**PLEC (Plectin) in Canis lupus**

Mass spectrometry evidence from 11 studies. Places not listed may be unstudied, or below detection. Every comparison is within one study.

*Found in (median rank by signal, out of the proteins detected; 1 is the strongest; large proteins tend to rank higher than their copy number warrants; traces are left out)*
SI-6 cells (Canis lupus familiaris with Influenza A virus) | rank 1 of 1300 (1 study)
MDCK cells (Canis lupus familiaris with Influenza A virus) | rank 1 of 1300 (1 study)
mammary tumor | rank 12 of 2000 (1 study)
endothelial colony-forming cells | rank 84 of 7200 (1 study)
mammary gland stroma | rank 110 of 160 (1 study)

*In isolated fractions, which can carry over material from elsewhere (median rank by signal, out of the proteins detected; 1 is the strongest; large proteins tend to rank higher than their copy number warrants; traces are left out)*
adipose-derived mesenchymal stem cells, culture medium | rank 6 of 580 (2 studies)
MDCK cells, extracellular vesicles | rank 29 of 680 (2 studies, 15 to 43)
proximal colon, mucus | rank 170 of 3200 (1 study)
distal colon, mucus | rank 200 of 3600 (1 study)
cecum, mucus | rank 200 of 2700 (1 study)
ileum, mucus | rank 280 of 3100 (1 study)
jejunum, mucus | rank 320 of 3500 (1 study)
dog uterine stromal cells, extracellular vesicles | rank 270 of 2200 (1 study)
duodenum, mucus | rank 400 of 3300 (1 study)

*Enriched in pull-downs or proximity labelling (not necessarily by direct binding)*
OSBP-TurboID vs wild-type cells without TurboID, in streptavidin pull-downs from canine MDCK cells stably expressing OSBP-TurboID-HA vs streptavidin pull-downs from wild-type canine MDCK cells without TurboID: 3× (n=3)